## Leishmania mexicana LMXM_33_0010 Uncharacterized protein

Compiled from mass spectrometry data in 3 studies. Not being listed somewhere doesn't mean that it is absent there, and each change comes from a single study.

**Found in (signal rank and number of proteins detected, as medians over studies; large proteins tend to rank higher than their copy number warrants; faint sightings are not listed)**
cultured cells [rank 210 of 500 (1 study)]

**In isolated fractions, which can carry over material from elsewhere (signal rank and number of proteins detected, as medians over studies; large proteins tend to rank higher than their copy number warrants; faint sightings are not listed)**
metacyclic promastigotes, flagella (Leishmania amazonensis with Leishmania mexicana with Leishmania infantum) [rank 670 of 9100 (1 study)]

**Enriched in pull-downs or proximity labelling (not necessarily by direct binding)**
probe 1 pull-down vs DMSO no-probe control, in live Leishmania mexicana promastigotes, streptavidin pull-down after click-chemistry labelling: 4.4-fold (n=2)
probe 2 pull-down vs DMSO no-probe control, in live Leishmania mexicana promastigotes, streptavidin pull-down after click-chemistry labelling: 4.5-fold (n=2)